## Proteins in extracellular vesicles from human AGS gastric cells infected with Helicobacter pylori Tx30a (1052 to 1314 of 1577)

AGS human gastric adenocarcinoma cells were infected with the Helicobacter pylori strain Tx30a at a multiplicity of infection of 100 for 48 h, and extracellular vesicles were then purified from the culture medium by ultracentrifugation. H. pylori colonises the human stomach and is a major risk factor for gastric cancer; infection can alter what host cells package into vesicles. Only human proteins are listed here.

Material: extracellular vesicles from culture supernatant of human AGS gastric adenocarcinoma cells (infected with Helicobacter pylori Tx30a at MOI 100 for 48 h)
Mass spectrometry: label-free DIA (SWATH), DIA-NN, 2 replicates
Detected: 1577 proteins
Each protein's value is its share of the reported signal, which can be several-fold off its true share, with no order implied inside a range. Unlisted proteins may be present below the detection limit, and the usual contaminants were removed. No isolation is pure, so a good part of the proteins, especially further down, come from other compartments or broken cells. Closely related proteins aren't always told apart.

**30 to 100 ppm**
ACACA (Acetyl-CoA carboxylase 1); ACADVL (Very long-chain specific acyl-CoA dehydrogenase, mitochondrial); ADAM17 (Disintegrin and metalloproteinase domain-containing protein 17); ADGRG1 (Adhesion G-protein coupled receptor G1); ADK (Adenosine kinase); AHSA1 (Activator of 90 kDa heat shock protein ATPase homolog 1); AK2 (Adenylate kinase 2, mitochondrial); AKR1B1 (Aldo-keto reductase family 1 member B1); API5 (Apoptosis inhibitor 5); AQR (RNA helicase aquarius); ATP1B3 (Sodium/potassium-transporting ATPase subunit beta-3); ATP5F1A (ATP synthase F(1) complex subunit alpha, mitochondrial); ATP6V1H (V-type proton ATPase subunit H); B3GNT3 (N-acetyllactosaminide beta-1,3-N-acetylglucosaminyltransferase 3); BAIAP2 (BAR/IMD domain-containing adapter protein 2); BAX (Apoptosis regulator BAX); BOLA2 (BolA-like protein 2); BRK1 (Protein BRICK1); BROX (BRO1 domain-containing protein BROX); CARM1 (Histone-arginine methyltransferase CARM1); CCAR2 (Cell cycle and apoptosis regulator protein 2); CDC37 (Hsp90 co-chaperone Cdc37); CDK6 (Cyclin-dependent kinase 6); CHST14 (Carbohydrate sulfotransferase 14); CLIC4 (Chloride intracellular channel protein 4); CLSTN3 (Calsyntenin-3); CNDP2 (Cytosolic non-specific dipeptidase); COL6A1 (Collagen alpha-1(VI) chain).
COPG2 (Coatomer subunit gamma-2); CPD (Carboxypeptidase D); CPSF2 (Cleavage and polyadenylation specificity factor subunit 2); CRKL (Crk-like protein); CTPS1 (CTP synthase 1); CTSB (Cathepsin B); CUL2 (Cullin-2); DAG1 (Dystroglycan 1); DCK (Deoxycytidine kinase); DCPS (m7GpppX diphosphatase); DDR1 (Epithelial discoidin domain-containing receptor 1); DDX19A (ATP-dependent RNA helicase DDX19A); DDX27 (Probable ATP-dependent RNA helicase DDX27); DDX3X (ATP-dependent RNA helicase DDX3X); DLST (Dihydrolipoyllysine-residue succinyltransferase component of 2-oxoglutarate dehydrogenase complex, mitochondrial); DNAJB11 (DnaJ homolog subfamily B member 11); DPP3 (Dipeptidyl peptidase 3); DRG1 (Developmentally-regulated GTP-binding protein 1); EEF1E1 (Eukaryotic translation elongation factor 1 epsilon-1); EIF3M (Eukaryotic translation initiation factor 3 subunit M); EIF5A (Eukaryotic translation initiation factor 5A-1); EML4 (Echinoderm microtubule-associated protein-like 4); EPB41L2 (Band 4.1-like protein 2); EPHB2 (Ephrin type-B receptor 2); ERO1A (ERO1-like protein alpha); ESYT1 (Extended synaptotagmin-1); FAM3C (Protein FAM3C); FKRP (Ribitol 5-phosphate transferase FKRP).
G3BP1 (Ras GTPase-activating protein-binding protein 1); GCLC (Glutamate--cysteine ligase catalytic subunit); GLG1 (Golgi apparatus protein 1); GOLGA7 (Golgin subfamily A member 7); H1-10 (Histone H1.10); HELZ2 (3'-5' exoribonuclease HELZ2); HIP1R (Huntingtin-interacting protein 1-related protein); HMGB3 (High mobility group protein B3); HNRNPD (Heterogeneous nuclear ribonucleoprotein D0); HNRNPM (Heterogeneous nuclear ribonucleoprotein M); HNRNPUL1 (Heterogeneous nuclear ribonucleoprotein U-like protein 1); HSPBP1 (Hsp70-binding protein 1); IARS2 (Isoleucine--tRNA ligase, mitochondrial); IDH3A (Isocitrate dehydrogenase [NAD] subunit alpha, mitochondrial); IFIT3 (Interferon-induced protein with tetratricopeptide repeats 3); IQGAP2 (Ras GTPase-activating-like protein IQGAP2); ISOC2 (Isochorismatase domain-containing protein 2); ITCH (E3 ubiquitin-protein ligase Itchy homolog); KLC1 (Kinesin light chain 1); KPNA3 (Importin subunit alpha-4); L1CAM (Neural cell adhesion molecule L1); LFNG (Beta-1,3-N-acetylglucosaminyltransferase lunatic fringe); LIMS1 (LIM and senescent cell antigen-like-containing domain protein 1); LMAN2 (Vesicular integral-membrane protein VIP36); LRBA (Lipopolysaccharide-responsive and beige-like anchor protein); LSM3 (U6 snRNA-associated Sm-like protein LSm3); LSM4 (U6 snRNA-associated Sm-like protein LSm4); MAN2A1 (Alpha-mannosidase 2).
MAPK13 (Mitogen-activated protein kinase 13); MAT2B (Methionine adenosyltransferase 2 subunit beta); MCM3 (DNA replication licensing factor MCM3); MCM4 (DNA replication licensing factor MCM4); MGAT1 (Alpha-1,3-mannosyl-glycoprotein 2-beta-N-acetylglucosaminyltransferase); MPZL1 (Myelin protein zero-like protein 1); MVB12B (Multivesicular body subunit 12B); NAA35 (N-alpha-acetyltransferase 35, NatC auxiliary subunit); NAP1L4 (Nucleosome assembly protein 1-like 4); NDUFV1 (NADH dehydrogenase [ubiquinone] flavoprotein 1, mitochondrial); NIT2 (Omega-amidase NIT2); NTN1 (Netrin-1); NUDT21 (Cleavage and polyadenylation specificity factor subunit 5); NUDT4 (Diphosphoinositol polyphosphate phosphohydrolase 2); NUP133 (Nuclear pore complex protein Nup133); NUP160 (Nuclear pore complex protein Nup160); NUP205 (Nuclear pore complex protein Nup205); OPLAH (5-oxoprolinase); OSGEP (tRNA N6-adenosine threonylcarbamoyltransferase); PACSIN3 (Protein kinase C and casein kinase substrate in neurons protein 3); PARD6B (Partitioning defective 6 homolog beta); PARK7 (Parkinson disease protein 7); PCSK9 (Proprotein convertase subtilisin/kexin type 9); PDCD5 (Programmed cell death protein 5); PDLIM1 (PDZ and LIM domain protein 1); PITPNB (Phosphatidylinositol transfer protein beta isoform); PKP4 (Plakophilin-4); PLRG1 (Pleiotropic regulator 1).
PLS1 (Plastin-1); PLXNA1 (Plexin-A1); POLR2B (DNA-directed RNA polymerase II subunit RPB2); PPP1R7 (Protein phosphatase 1 regulatory subunit 7); PPP4C (Serine/threonine-protein phosphatase 4 catalytic subunit); PPP5C (Serine/threonine-protein phosphatase 5); PRKAA1 (5'-AMP-activated protein kinase catalytic subunit alpha-1); PRKAR2A (cAMP-dependent protein kinase type II-alpha regulatory subunit); PTBP1 (Polypyrimidine tract-binding protein 1); PTPN1 (Tyrosine-protein phosphatase non-receptor type 1); PTPN2 (Tyrosine-protein phosphatase non-receptor type 2); QDPR (Dihydropteridine reductase); RAB25 (Ras-related protein Rab-25); RAB3GAP2 (Rab3 GTPase-activating protein non-catalytic subunit); RABGGTA (Geranylgeranyl transferase type-2 subunit alpha); RAE1 (mRNA export factor RAE1); RALA (Ras-related protein Ral-A); RAP2C (Ras-related protein Rap-2c); RHOF (Rho-related GTP-binding protein RhoF); RPL28 (Large ribosomal subunit protein eL28); RPRD1B (Regulation of nuclear pre-mRNA domain-containing protein 1B); RPS12 (Small ribosomal subunit protein eS12); RPS19 (Small ribosomal subunit protein eS19); S100A13 (Protein S100-A13); SAE1 (SUMO-activating enzyme subunit 1); SBDS (Ribosome maturation protein SBDS); SCYL2 (SCY1-like protein 2); SEC13 (Protein SEC13 homolog).
SEC24B (Protein transport protein Sec24B); SEC24D (Protein transport protein Sec24D); SEH1L (Nucleoporin SEH1); SET (Protein SET); SH3GL1 (Endophilin-A2); SHMT1 (Serine hydroxymethyltransferase, cytosolic); SLC38A1 (Sodium-coupled neutral amino acid symporter 1); SLIT1 (Slit homolog 1 protein); SMARCD2 (SWI/SNF-related matrix-associated actin-dependent regulator of chromatin subfamily D member 2); SNTB1 (Beta-1-syntrophin); SNX2 (Sorting nexin-2); SNX33 (Sorting nexin-33); SPINT1 (Kunitz-type protease inhibitor 1); SPINT2 (Kunitz-type protease inhibitor 2); SRP68 (Signal recognition particle subunit SRP68); ST13P4 (Putative protein FAM10A4); STIP1 (Stress-induced-phosphoprotein 1); STRN (Striatin); STRN3 (Striatin-3); TANC1 (Protein TANC1); TAOK1 (Serine/threonine-protein kinase TAO1); TM9SF2 (Transmembrane 9 superfamily member 2); TMEM63A (Mechanosensitive cation channel TMEM63A); TRAPPC1 (Trafficking protein particle complex subunit 1); TRIM28 (Transcription intermediary factor 1-beta); TRIM56 (E3 ubiquitin-protein ligase TRIM56); TSPAN9 (Tetraspanin-9); TTC38 (Tetratricopeptide repeat protein 38).
UBE2K (Ubiquitin-conjugating enzyme E2 K); USP24 (Ubiquitin carboxyl-terminal hydrolase 24); USP5 (Ubiquitin carboxyl-terminal hydrolase 5); VBP1 (Prefoldin subunit 3); WDFY1 (WD repeat and FYVE domain-containing protein 1); YARS1 (Tyrosine--tRNA ligase, cytoplasmic).

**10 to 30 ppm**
ABCC4 (ATP-binding cassette sub-family C member 4); ACY1 (Aminoacylase-1); ADGRE5 (Adhesion G protein-coupled receptor E5); ALCAM (CD166 antigen); ANKFY1 (Rabankyrin-5); AP3D1 (AP-3 complex subunit delta-1); ATP2C1 (Calcium-transporting ATPase type 2C member 1); BAG2 (BAG family molecular chaperone regulator 2); BMPR2 (Bone morphogenetic protein receptor type-2); CACYBP (Calcyclin-binding protein); CANT1 (Soluble calcium-activated nucleotidase 1); CARS1 (Cysteine--tRNA ligase, cytoplasmic); CBX3 (Chromobox protein homolog 3); CD276 (CD276 antigen); CMAS (N-acylneuraminate cytidylyltransferase); COLGALT1 (Procollagen galactosyltransferase 1); CTNNA1 (Catenin alpha-1); CUL3 (Cullin-3); DERA (Deoxyribose-phosphate aldolase); DSG2 (Desmoglein-2); EFNB1 (Ephrin-B1); EIF2B4 (Translation initiation factor eIF2B subunit delta); EXOSC10 (Exosome complex component 10); EXOSC6 (Exosome complex component MTR3); FDXR (NADPH:adrenodoxin oxidoreductase, mitochondrial); FKBP4 (Peptidyl-prolyl cis-trans isomerase FKBP4); FSTL3 (Follistatin-related protein 3); FUBP1 (Far upstream element-binding protein 1).
FURIN (Furin); GAPVD1 (GTPase-activating protein and VPS9 domain-containing protein 1); GSK3A (Glycogen synthase kinase-3 alpha); GSPT1 (Eukaryotic peptide chain release factor GTP-binding subunit ERF3A); HADH (Hydroxyacyl-coenzyme A dehydrogenase, mitochondrial); HAT1 (Histone acetyltransferase type B catalytic subunit); HDAC3 (Histone deacetylase 3); HNRNPA3 (Heterogeneous nuclear ribonucleoprotein A3); IDE (Insulin-degrading enzyme); IDH3B (Isocitrate dehydrogenase [NAD] subunit beta, mitochondrial); INF2 (Inverted formin-2); KPNA2 (Importin subunit alpha-1); KPNA4 (Importin subunit alpha-3); LCMT1 (Leucine carboxyl methyltransferase 1); LUC7L3 (Luc7-like protein 3); MAP2K1 (Dual specificity mitogen-activated protein kinase kinase 1); MGAT2 (Alpha-1,6-mannosyl-glycoprotein 2-beta-N-acetylglucosaminyltransferase); MST1R (Macrophage-stimulating protein receptor); MYO18A (Unconventional myosin-XVIIIa); NHSL3 (NHS-like protein 3); NOTCH1 (Neurogenic locus notch homolog protein 1); NSF (Vesicle-fusing ATPase); NUDCD1 (NudC domain-containing protein 1); NUP85 (Nuclear pore complex protein Nup85); OAF (Out at first protein homolog); OAT (Ornithine aminotransferase, mitochondrial); PDHA1 (Pyruvate dehydrogenase E1 component subunit alpha, somatic form, mitochondrial); PFAS (Phosphoribosylformylglycinamidine synthase).
PGAM5 (Serine/threonine-protein phosphatase PGAM5, mitochondrial); POLR1C (DNA-directed RNA polymerases I and III subunit RPAC1); PREP (Prolyl endopeptidase); PRPF31 (U4/U6 small nuclear ribonucleoprotein Prp31); PSAP (Prosaposin); PSME4 (Proteasome activator complex subunit 4); PSPH (Phosphoserine phosphatase); QSOX2 (Sulfhydryl oxidase 2); QTRT2 (Queuine tRNA-ribosyltransferase accessory subunit 2); RAB1B (Ras-related protein Rab-1B); RAD50 (DNA repair protein RAD50); RBBP7 (Histone-binding protein RBBP7); RPS28 (Small ribosomal subunit protein eS28); SCYL1 (N-terminal kinase-like protein); SEC23IP (SEC23-interacting protein); SEC24A (Protein transport protein Sec24A); SLC35B2 (Adenosine 3'-phospho 5'-phosphosulfate transporter 1); SMARCA5 (SWI/SNF-related matrix-associated actin-dependent regulator of chromatin subfamily A member 5); SNRPA (U1 small nuclear ribonucleoprotein A); SNX6 (Sorting nexin-6); TGFB1 (Transforming growth factor beta-1 proprotein); THOC6 (THO complex subunit 6); THOC7 (THO complex subunit 7); TM9SF4 (Transmembrane 9 superfamily member 4); TMEM9 (Proton-transporting V-type ATPase complex assembly regulator TMEM9); TNPO3 (Transportin-3); TOP2A (DNA topoisomerase 2-alpha); TRMT1 (tRNA (guanine(26)-N(2))-dimethyltransferase).
TST (Thiosulfate sulfurtransferase); TUBGCP2 (Gamma-tubulin complex component 2); TUBGCP3 (Gamma-tubulin complex component 3); TXNDC17 (Thioredoxin domain-containing protein 17); UBE2O ((E3-independent) E2 ubiquitin-conjugating enzyme).